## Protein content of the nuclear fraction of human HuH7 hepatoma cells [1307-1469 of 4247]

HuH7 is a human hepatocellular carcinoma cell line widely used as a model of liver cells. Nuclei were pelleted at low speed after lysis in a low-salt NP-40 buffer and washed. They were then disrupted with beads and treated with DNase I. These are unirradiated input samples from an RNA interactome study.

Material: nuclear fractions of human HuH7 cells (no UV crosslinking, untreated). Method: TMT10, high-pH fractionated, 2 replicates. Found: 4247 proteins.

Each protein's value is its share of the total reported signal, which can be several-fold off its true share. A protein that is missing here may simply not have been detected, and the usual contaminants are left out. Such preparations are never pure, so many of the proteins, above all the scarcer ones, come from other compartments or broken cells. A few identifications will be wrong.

{"symbol": "EIF2S1", "name": "Eukaryotic translation initiation factor 2 subunit 1", "abundance (%)": 0.016}
{"symbol": "GJA1", "name": "Gap junction alpha-1 protein", "abundance (%)": 0.016}
{"symbol": "AP2A2", "name": "AP-2 complex subunit alpha-2", "abundance (%)": 0.016}
{"symbol": "PRNP", "name": "Major prion protein", "abundance (%)": 0.016}
{"symbol": "ZBTB33", "name": "Transcriptional regulator Kaiso", "abundance (%)": 0.016}
{"symbol": "EP300", "name": "Histone acetyltransferase p300", "abundance (%)": 0.016}
{"symbol": "PPP1R9A", "name": "Neurabin-1", "abundance (%)": 0.016}
{"symbol": "MBD4", "name": "Methyl-CpG-binding domain protein 4", "abundance (%)": 0.016}
{"symbol": "RCL1", "name": "RNA 3'-terminal phosphate cyclase-like protein", "abundance (%)": 0.016}
{"symbol": "KMT2C", "name": "Histone-lysine N-methyltransferase 2C", "abundance (%)": 0.016}
{"symbol": "SRSF5", "name": "Serine/arginine-rich splicing factor 5", "abundance (%)": 0.016}
{"symbol": "KANK2", "name": "KN motif and ankyrin repeat domain-containing protein 2", "abundance (%)": 0.016}
{"symbol": "GPC3", "name": "Glypican-3", "abundance (%)": 0.016}
{"symbol": "WDR1", "name": "WD repeat-containing protein 1", "abundance (%)": 0.016}
{"symbol": "PAK4", "name": "Serine/threonine-protein kinase PAK 4", "abundance (%)": 0.016}
{"symbol": "APTX", "name": "Aprataxin", "abundance (%)": 0.016}
{"symbol": "CCDC88C", "name": "Protein Daple", "abundance (%)": 0.016}
{"symbol": "MAGI3", "name": "Membrane-associated guanylate kinase, WW and PDZ domain-containing protein 3", "abundance (%)": 0.016}
{"symbol": "SENP6", "name": "Sentrin-specific protease 6", "abundance (%)": 0.016}
{"symbol": "MORF4L1", "name": "Mortality factor 4-like protein 1", "abundance (%)": 0.016}
{"symbol": "YARS2", "name": "Tyrosine--tRNA ligase, mitochondrial", "abundance (%)": 0.016}
{"symbol": "COBL", "name": "Protein cordon-bleu", "abundance (%)": 0.016}
{"symbol": "CCDC71", "name": "Coiled-coil domain-containing protein 71", "abundance (%)": 0.016}
{"symbol": "YBX1", "name": "Y-box-binding protein 1", "abundance (%)": 0.016}
{"symbol": "PHC2", "name": "Polyhomeotic-like protein 2", "abundance (%)": 0.016}
{"symbol": "POLR1F", "name": "DNA-directed RNA polymerase I subunit RPA43", "abundance (%)": 0.016}
{"symbol": "CSRP1", "name": "Cysteine and glycine-rich protein 1", "abundance (%)": 0.016}
{"symbol": "MIDEAS", "name": "Mitotic deacetylase-associated SANT domain protein", "abundance (%)": 0.016}
{"symbol": "CDK7", "name": "Cyclin-dependent kinase 7", "abundance (%)": 0.016}
{"symbol": "AURKB", "name": "Aurora kinase B", "abundance (%)": 0.016}
{"symbol": "MED16", "name": "Mediator of RNA polymerase II transcription subunit 16", "abundance (%)": 0.016}
{"symbol": "NELFB", "name": "Negative elongation factor B", "abundance (%)": 0.016}
{"symbol": "FILIP1L", "name": "Filamin A-interacting protein 1-like", "abundance (%)": 0.016}
{"symbol": "BTAF1", "name": "TATA-binding protein-associated factor 172", "abundance (%)": 0.016}
{"symbol": "EXOSC2", "name": "Exosome complex component RRP4", "abundance (%)": 0.016}
{"symbol": "DRG1", "name": "Developmentally-regulated GTP-binding protein 1", "abundance (%)": 0.016}
{"symbol": "ACTR3", "name": "Actin-related protein 3", "abundance (%)": 0.016}
{"symbol": "PGAM5", "name": "Serine/threonine-protein phosphatase PGAM5, mitochondrial", "abundance (%)": 0.016}
{"symbol": "PLOD3", "name": "Multifunctional procollagen lysine hydroxylase and glycosyltransferase LH3", "abundance (%)": 0.016}
{"symbol": "PPP1CA", "name": "Serine/threonine-protein phosphatase PP1-alpha catalytic subunit", "abundance (%)": 0.016}
{"symbol": "YWHAZ", "name": "14-3-3 protein zeta/delta", "abundance (%)": 0.016}
{"symbol": "RPL37A", "name": "Large ribosomal subunit protein eL43", "abundance (%)": 0.016}
{"symbol": "KARS1", "name": "Lysine--tRNA ligase", "abundance (%)": 0.016}
{"symbol": "MECOM", "name": "Histone-lysine N-methyltransferase MECOM", "abundance (%)": 0.016}
{"symbol": "IPO7", "name": "Importin-7", "abundance (%)": 0.016}
{"symbol": "DHCR7", "name": "7-dehydrocholesterol reductase", "abundance (%)": 0.016}
{"symbol": "ZNF445", "name": "Zinc finger protein 445", "abundance (%)": 0.016}
{"symbol": "METAP1", "name": "Methionine aminopeptidase 1", "abundance (%)": 0.016}
{"symbol": "NOC4L", "name": "Nucleolar complex protein 4 homolog", "abundance (%)": 0.016}
{"symbol": "NSMCE4A", "name": "Non-structural maintenance of chromosomes element 4 homolog A", "abundance (%)": 0.016}
{"symbol": "MICAL3", "name": "[F-actin]-monooxygenase MICAL3", "abundance (%)": 0.016}
{"symbol": "KIF5B", "name": "Kinesin-1 heavy chain", "abundance (%)": 0.016}
{"symbol": "L1RE1", "name": "LINE-1 retrotransposable element ORF1 protein", "abundance (%)": 0.016}
{"symbol": "KLHL7", "name": "Kelch-like protein 7", "abundance (%)": 0.016}
{"symbol": "MRPL1", "name": "Large ribosomal subunit protein uL1m", "abundance (%)": 0.015}
{"symbol": "PALM", "name": "Paralemmin-1", "abundance (%)": 0.015}
{"symbol": "PPP1R8", "name": "Nuclear inhibitor of protein phosphatase 1", "abundance (%)": 0.015}
{"symbol": "CCDC137", "name": "Coiled-coil domain-containing protein 137", "abundance (%)": 0.015}
{"symbol": "GATAD2B", "name": "Transcriptional repressor p66-beta", "abundance (%)": 0.015}
{"symbol": "MTHFD1", "name": "C-1-tetrahydrofolate synthase, cytoplasmic", "abundance (%)": 0.015}
{"symbol": "SSR3", "name": "Translocon-associated protein subunit gamma", "abundance (%)": 0.015}
{"symbol": "ORC1", "name": "Origin recognition complex subunit 1", "abundance (%)": 0.015}
{"symbol": "ECT2", "name": "Protein ECT2", "abundance (%)": 0.015}
{"symbol": "ARPC1B", "name": "Actin-related protein 2/3 complex subunit 1B", "abundance (%)": 0.015}
{"symbol": "PRPF38A", "name": "Pre-mRNA-splicing factor 38A", "abundance (%)": 0.015}
{"symbol": "TMX2", "name": "Thioredoxin-related transmembrane protein 2", "abundance (%)": 0.015}
{"symbol": "RIOX2", "name": "Ribosomal oxygenase 2", "abundance (%)": 0.015}
{"symbol": "NDUFV1", "name": "NADH dehydrogenase (Ubiquinone) flavoprotein 1, 51kDa, isoform CRA_c", "abundance (%)": 0.015}
{"symbol": "RPS13", "name": "40S ribosomal protein S13", "abundance (%)": 0.015}
{"symbol": "AIFM1", "name": "Apoptosis-inducing factor 1, mitochondrial", "abundance (%)": 0.015}
{"symbol": "ORC4", "name": "Origin recognition complex subunit 4", "abundance (%)": 0.015}
{"symbol": "RFX1", "name": "MHC class II regulatory factor RFX1", "abundance (%)": 0.015}
{"symbol": "RSRC1", "name": "Serine/Arginine-related protein 53", "abundance (%)": 0.015}
{"symbol": "ANAPC2", "name": "Anaphase-promoting complex subunit 2", "abundance (%)": 0.015}
{"symbol": "BYSL", "name": "Bystin", "abundance (%)": 0.015}
{"symbol": "ATP6V0A1", "name": "V-type proton ATPase 116 kDa subunit a 1", "abundance (%)": 0.015}
{"symbol": "ZNF668", "name": "Zinc finger protein 668", "abundance (%)": 0.015}
{"symbol": "SLF2", "name": "SMC5-SMC6 complex localization factor protein 2", "abundance (%)": 0.015}
{"symbol": "L3MBTL3", "name": "Lethal(3)malignant brain tumor-like protein 3", "abundance (%)": 0.015}
{"symbol": "RAC1", "name": "Ras-related C3 botulinum toxin substrate 1", "abundance (%)": 0.015}
{"symbol": "KDM5B", "name": "Lysine-specific demethylase 5B", "abundance (%)": 0.015}
{"symbol": "ZBTB17", "name": "Zinc finger and BTB domain-containing protein 17", "abundance (%)": 0.015}
{"symbol": "CPVL", "name": "Probable serine carboxypeptidase CPVL", "abundance (%)": 0.015}
{"symbol": "WFS1", "name": "Wolframin", "abundance (%)": 0.015}
{"symbol": "DHX40", "name": "Probable ATP-dependent RNA helicase DHX40", "abundance (%)": 0.015}
{"symbol": "TMEM109", "name": "Voltage-gated monoatomic cation channel TMEM109", "abundance (%)": 0.015}
{"symbol": "RAVER1", "name": "Ribonucleoprotein PTB-binding 1", "abundance (%)": 0.015}
{"symbol": "PRIM1", "name": "DNA primase small subunit", "abundance (%)": 0.015}
{"symbol": "DNAJC10", "name": "DnaJ homolog subfamily C member 10", "abundance (%)": 0.015}
{"symbol": "ZBTB24", "name": "Zinc finger and BTB domain-containing protein 24", "abundance (%)": 0.015}
{"symbol": "RSRC2", "name": "Arginine/serine-rich coiled-coil protein 2", "abundance (%)": 0.015}
{"symbol": "DAZAP1", "name": "DAZ-associated protein 1", "abundance (%)": 0.015}
{"symbol": "PHF2", "name": "Lysine-specific demethylase PHF2", "abundance (%)": 0.015}
{"symbol": "RPL31", "name": "Large ribosomal subunit protein eL31", "abundance (%)": 0.015}
{"symbol": "INTS10", "name": "Integrator complex subunit 10", "abundance (%)": 0.015}
{"symbol": "KDM3B", "name": "Lysine-specific demethylase 3B", "abundance (%)": 0.015}
{"symbol": "SMAD4", "name": "Mothers against decapentaplegic homolog", "abundance (%)": 0.015}
{"symbol": "PPFIBP1", "name": "Liprin-beta-1", "abundance (%)": 0.015}
{"symbol": "SET", "name": "Protein SET", "abundance (%)": 0.015}
{"symbol": "POLR2E", "name": "DNA-directed RNA polymerases I, II, and III subunit RPABC1", "abundance (%)": 0.015}
{"symbol": "ZFP64", "name": "Zinc finger protein 64", "abundance (%)": 0.015}
{"symbol": "ACSL3", "name": "Fatty acid CoA ligase Acsl3", "abundance (%)": 0.015}
{"symbol": "ALDOA", "name": "Fructose-bisphosphate aldolase", "abundance (%)": 0.015}
{"symbol": "TIA1", "name": "Nucleolysin TIA-1 isoform p40", "abundance (%)": 0.015}
{"symbol": "ATF7IP", "name": "Activating transcription factor 7-interacting protein 1", "abundance (%)": 0.015}
{"symbol": "TNPO3", "name": "Transportin-3", "abundance (%)": 0.015}
{"symbol": "YTHDF2", "name": "YTH domain-containing family protein 2", "abundance (%)": 0.015}
{"symbol": "RPN2", "name": "Dolichyl-diphosphooligosaccharide--protein glycosyltransferase subunit 2", "abundance (%)": 0.015}
{"symbol": "DHX34", "name": "Probable ATP-dependent RNA helicase DHX34", "abundance (%)": 0.014}
{"symbol": "MARK2", "name": "Serine/threonine-protein kinase MARK2", "abundance (%)": 0.014}
{"symbol": "CCDC9", "name": "Coiled-coil domain-containing protein 9", "abundance (%)": 0.014}
{"symbol": "ZFP91", "name": "E3 ubiquitin-protein ligase ZFP91", "abundance (%)": 0.014}
{"symbol": "IDH2", "name": "Isocitrate dehydrogenase [NADP], mitochondrial", "abundance (%)": 0.014}
{"symbol": "KNL1", "name": "Outer kinetochore KNL1 complex subunit KNL1", "abundance (%)": 0.014}
{"symbol": "TPM1", "name": "Tropomyosin 1 (Alpha), isoform CRA_m", "abundance (%)": 0.014}
{"symbol": "VDAC3", "name": "Non-selective voltage-gated ion channel VDAC3", "abundance (%)": 0.014}
{"symbol": "PSMA7", "name": "Proteasome subunit alpha type-7", "abundance (%)": 0.014}
{"symbol": "KIF18B", "name": "Kinesin-like protein KIF18B", "abundance (%)": 0.014}
{"symbol": "SNRPA", "name": "U1 small nuclear ribonucleoprotein A", "abundance (%)": 0.014}
{"symbol": "RPS17", "name": "Small ribosomal subunit protein eS17", "abundance (%)": 0.014}
{"symbol": "NELFA", "name": "Negative elongation factor A", "abundance (%)": 0.014}
{"symbol": "FMNL2", "name": "Formin-like protein 2", "abundance (%)": 0.014}
{"symbol": "ATAD2B", "name": "ATPase family AAA domain-containing protein 2B", "abundance (%)": 0.014}
{"symbol": "IGF2BP2", "name": "Insulin-like growth factor 2 mRNA-binding protein 2", "abundance (%)": 0.014}
{"symbol": "MACROH2A2", "name": "Core histone macro-H2A.2", "abundance (%)": 0.014}
{"symbol": "PNO1", "name": "RNA-binding protein PNO1", "abundance (%)": 0.014}
{"symbol": "ESCO2", "name": "N-acetyltransferase ESCO2", "abundance (%)": 0.014}
{"symbol": "CDC20", "name": "Cell division cycle protein 20 homolog", "abundance (%)": 0.014}
{"symbol": "NUP62", "name": "Nuclear pore glycoprotein p62", "abundance (%)": 0.014}
{"symbol": "HMGN2", "name": "Non-histone chromosomal protein HMG-17", "abundance (%)": 0.014}
{"symbol": "ZNF609", "name": "Zinc finger protein 609", "abundance (%)": 0.014}
{"symbol": "EIF3I", "name": "Eukaryotic translation initiation factor 3 subunit I", "abundance (%)": 0.014}
{"symbol": "XPR1", "name": "Solute carrier family 53 member 1", "abundance (%)": 0.014}
{"symbol": "RPL23", "name": "Large ribosomal subunit protein uL14", "abundance (%)": 0.014}
{"symbol": "BCORL1", "name": "BCL-6 corepressor-like protein 1", "abundance (%)": 0.014}
{"symbol": "COLGALT1", "name": "Procollagen galactosyltransferase 1", "abundance (%)": 0.014}
{"symbol": "SRP68", "name": "Signal recognition particle subunit SRP68", "abundance (%)": 0.014}
{"symbol": "HSPA14", "name": "Heat shock 70 kDa protein 14", "abundance (%)": 0.014}
{"symbol": "LIN9", "name": "Protein lin-9 homolog", "abundance (%)": 0.014}
{"symbol": "HMG20A", "name": "High mobility group protein 20A", "abundance (%)": 0.014}
{"symbol": "NSA2", "name": "Ribosome biogenesis protein NSA2 homolog", "abundance (%)": 0.014}
{"symbol": "PDIA5", "name": "Protein disulfide-isomerase A5", "abundance (%)": 0.014}
{"symbol": "RBM45", "name": "RNA-binding protein 45", "abundance (%)": 0.014}
{"symbol": "PHF10", "name": "PHD finger protein 10", "abundance (%)": 0.014}
{"symbol": "CCNT1", "name": "Cyclin-T1", "abundance (%)": 0.014}
{"symbol": "DECR1", "name": "2,4-dienoyl-CoA reductase [(3E)-enoyl-CoA-producing], mitochondrial", "abundance (%)": 0.014}
{"symbol": "ALYREF", "name": "THO complex subunit 4", "abundance (%)": 0.014}
{"symbol": "DNAJC16", "name": "DnaJ homolog subfamily C member 16", "abundance (%)": 0.014}
{"symbol": "GOLGA3", "name": "Golgin subfamily A member 3", "abundance (%)": 0.014}
{"symbol": "YES1", "name": "Tyrosine-protein kinase", "abundance (%)": 0.014}
{"symbol": "ATP2A2", "name": "Sarcoplasmic/endoplasmic reticulum calcium ATPase 2", "abundance (%)": 0.014}
{"symbol": "SCFD1", "name": "Sec1 family domain-containing protein 1", "abundance (%)": 0.014}
{"symbol": "LARP4", "name": "La-related protein 4", "abundance (%)": 0.014}
{"symbol": "MGAT1", "name": "Alpha-1,3-mannosyl-glycoprotein 2-beta-N-acetylglucosaminyltransferase", "abundance (%)": 0.014}
{"symbol": "TUFM", "name": "Elongation factor Tu, mitochondrial", "abundance (%)": 0.014}
{"symbol": "DNMT3A", "name": "DNA (cytosine-5)-methyltransferase 3A", "abundance (%)": 0.014}
{"symbol": "NMNAT1", "name": "Nicotinamide/nicotinic acid mononucleotide adenylyltransferase 1", "abundance (%)": 0.014}
{"symbol": "SLC25A5", "name": "ADP/ATP translocase 2", "abundance (%)": 0.014}
{"symbol": "SF1", "name": "Splicing factor 1", "abundance (%)": 0.014}
{"symbol": "DYNC1LI1", "name": "Cytoplasmic dynein 1 light intermediate chain 1", "abundance (%)": 0.014}
{"symbol": "ATP5F1B", "name": "ATP synthase F(1) complex subunit beta, mitochondrial", "abundance (%)": 0.014}
{"symbol": "RSBN1L", "name": "Lysine-specific demethylase RSBN1L", "abundance (%)": 0.014}
{"symbol": "EEPD1", "name": "Endonuclease/exonuclease/phosphatase family domain-containing protein 1", "abundance (%)": 0.014}